Title: Homo sapiens IFT46, Intraflagellar transport protein 46 homolog

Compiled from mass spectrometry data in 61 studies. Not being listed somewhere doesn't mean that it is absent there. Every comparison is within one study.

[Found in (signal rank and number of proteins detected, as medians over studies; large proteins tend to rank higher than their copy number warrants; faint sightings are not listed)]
HEK293T cells (Homo sapiens with Severe acute respiratory syndrome coronavirus 2) — rank 1200 of 5200 (1 study)
bronchoalveolar lavage fluid — rank 1300 of 4600 (1 study)
nasal epithelium ALI culture — rank 2000 of 4300 (1 study)
nasal epithelium ALI culture (Homo sapiens with Severe acute respiratory syndrome coronavirus 2) — rank 2100 of 4300 (1 study)
sperm — rank 3100 of 6800 (2 studies, 3000 to 3200)
HEK293T cells — rank 3600 of 7000 (13 studies, middle half 2600 to 5300)
cultured adipocytes — rank 3600 of 6000 (1 study)
articular chondrocytes — rank 4000 of 7200 (1 study)
LNCaP cells — rank 4400 of 8800 (1 study)
PC-3 cells — rank 4500 of 9000 (1 study)
Merkel cell carcinoma xenograft tumor (Homo sapiens with Mus musculus) — rank 5200 of 11000 (1 study)
telencephalic organoids — rank 4000 of 5900 (1 study)
SW480 cells — rank 4900 of 8500 (1 study)
Mast97 cells — rank 4900 of 8700 (1 study)
SH-SY5Y cells — rank 5000 of 8700 (1 study)
LNCaP AI cells — rank 4400 of 6700 (1 study)
HMy2.C1R cells — rank 4800 of 7700 (1 study)
HEK293 cells — rank 5000 of 8400 (4 studies, 2100 to 7100)
MAST109 cells — rank 5200 of 8700 (1 study)
NCI-H660 cells — rank 5500 of 9500 (1 study)
COR-L24 cells — rank 5300 of 8500 (1 study)
SNU-C5 cells (Homo sapiens with Escherichia coli) — rank 5500 of 9100 (1 study)
QBI-293 cells — rank 4800 of 7000 (1 study)
SNU-C5 cells — rank 5200 of 8000 (1 study)
KCNR cells — rank 5500 of 8700 (1 study)
lentoid bodies — rank 5600 of 8700 (1 study)
induced pluripotent stem cells — rank 5500 of 8500 (2 studies, 4900 to 6200)
KYSE-270 cells — rank 5600 of 8300 (1 study)
PANC-1 cells — rank 5600 of 8400 (1 study)
PSN1 cells — rank 6200 of 8900 (1 study)
1321N1 cells — rank 7400 of 11000 (1 study)

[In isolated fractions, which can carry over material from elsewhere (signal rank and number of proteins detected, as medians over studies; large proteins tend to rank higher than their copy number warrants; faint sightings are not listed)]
ARPE-19 cells, extracellular vesicles — rank 250 of 1700 (1 study)

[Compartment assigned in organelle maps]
cytosol — NCI-H1568 cells, NCI-H2009 cells, NCI-H727 cells
ribosome — SGBS adipocytes
nucleus (UniProt gives cytoplasm and cytoskeleton) — CFBE41o- cells

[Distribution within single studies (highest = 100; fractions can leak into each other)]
T47D cells 100, HCC1419 cells 80, MDA-MB-157 cells 69, MCF7 cells 64, down to SUM149PT cells 40
MOLT-14 cells 100, MOLT-3 cells 82, RPMI-8402 cells 82, P12-ICHIKAWA cells 70, down to TALL-104 cells 18

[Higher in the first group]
embryoid body differentiation vs undifferentiated stem cells — embryoid bodies differentiated from human H9 embryonic stem cells vs human H9 embryonic stem cells — 1.3x (n=3)
MG132 vs DMSO in complete medium — human HEK293T cells — 1.8x (n=4)
MG132 vs DMSO in cysteine-free medium — human HEK293T cells — 1.8x (n=4)
day 8 vs day 0 of neuronal induction, 2D culture — human ReNcell neural stem cells differentiated into neurons — 1.6x (n=2)
day 18 vs day 0 of neuronal induction, 2D culture — human ReNcell neural stem cells differentiated into neurons — 1.4x (n=2)
day 3 vs day 0 of neuronal induction, 3D culture — human ReNcell neural stem cells differentiated into neurons — 1.5x (n=2)
day 8 vs day 0 of neuronal induction, 3D culture — human ReNcell neural stem cells differentiated into neurons — 1.4x (n=2)
differentiated vs undifferentiated, wild type — human SH-SY5Y neuroblastoma cells — 1.8x (n=3)
DOT1L inhibitor plus EZH2 inhibitor vs DMSO — human SU-DHL-6 diffuse large B cell lymphoma cells — quantified only in Combination (n=4)

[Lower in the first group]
covalent PIN1 inhibitor CL41 vs DMSO — cultured human cells — 1.3x (n=2)
STIL vs FOXJ1-negative epithelium — laser-microdissected epithelial cells from human fallopian tube lesions and high-grade serous carcinoma — 1.9x (n=8)
chronic heat stress 39 °C for 1 day vs 37 °C, wild type — human HEK293T cells — 1.6x (n=3)
chronic heat stress 39 °C for 4 days vs 37 °C, wild type — human HEK293T cells — 1.7x (n=3)
chronic heat stress 39 °C for 4 days vs 37 °C, Hsp90α knockout — human HEK293T cells — 1.7x (n=3)
narciclasine (24 h) vs DMSO — human HMC3 microglial cells — 2.5x (n=3)
Torin2 (24 h) vs DMSO — human HMC3 microglial cells — 2.4x (n=3)
DMAG-17 (3 days) vs untreated — proliferative early-passage human IMR90 lung fibroblasts — 1.6x (n=3)
tamoxifen-resistant (TAMR) vs parental, both serum-starved and unstimulated — human MCF7 breast cancer cells — 1.6x (n=3)
FT671 vs DMSO, undifferentiated — human SH-SY5Y neuroblastoma cells — 3.1x (n=3)
MZ1-resistant vs parental — human SUM159 breast cancer cells — 5.4x (n=4)

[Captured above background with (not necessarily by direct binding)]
RAF1 catalytic domain-TurboID vs GFP-TurboID, both amino acid starved for 30 min — streptavidin pull-downs of biotinylated proteins from human cells with doxycycline-inducible TurboID fusions — 2.2x (n=3)
PIH1D1 BioID vs EGFP BioID, starvation — streptavidin pull-downs of BioID-labelled proteins from human Flp-In T-REx 293 cells — quantified only in PIH1D1 starved (n=3)
FAME immunoprecipitation vs negative control immunoprecipitation — immunoprecipitates from human HEK293 cells expressing mouse FAME — quantified only in FAME IP (n=6)
FLAG-TTC30A pull-down vs untagged control — anti-FLAG pull-downs from human HEK293T cells, serum starved for 16 h — 490x (n=6)
FLAG-TTC30B pull-down vs untagged control — anti-FLAG pull-downs from human HEK293T cells, serum starved for 16 h — 100x (n=6)
LCA5 pull-down vs RAF1 control pull-down, in Cas9 control cells — Strep/FLAG-tag pull-downs from human HEK293T cells — 180x (n=4)
IFT88 pull-down vs RAF1 control pull-down, in Cas9 control cells — Strep/FLAG-tag pull-downs from human HEK293T cells — 48x (n=4); this study has 3 more such comparisons
TTC30A wild type pull-down vs RAF1 control pull-down — Strep-Tactin pull-downs from human HEK293T cells transiently transfected with Strep/FLAG-tagged bait — 72x (n=6)
TTC30B wild type pull-down vs RAF1 control pull-down — Strep-Tactin pull-downs from human HEK293T cells transiently transfected with Strep/FLAG-tagged bait — 27x (n=6)
V5-CT45 pull-down vs V5 alone — anti-V5 pull-downs from human OVCAR5 ovarian cancer cells — quantified only in OVCAR5 V5-CT45 (n=3)

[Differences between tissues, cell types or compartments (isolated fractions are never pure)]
FOXJ1-positive vs FOXJ1-negative epithelium — laser-microdissected epithelial cells from human fallopian tube lesions and high-grade serous carcinoma — 2.8x higher (n=25)